**B4DMH3 (Coronin) in Homo sapiens**

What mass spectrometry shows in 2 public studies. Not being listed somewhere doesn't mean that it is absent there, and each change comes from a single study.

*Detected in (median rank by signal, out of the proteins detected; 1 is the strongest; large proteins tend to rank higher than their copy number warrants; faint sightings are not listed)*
SEM cells | rank 760 of 8100 (1 study)
KCNR cells | rank 1100 of 8700 (1 study)
MAST109 cells | rank 1400 of 8700 (1 study)
Mast97 cells | rank 1500 of 8700 (1 study)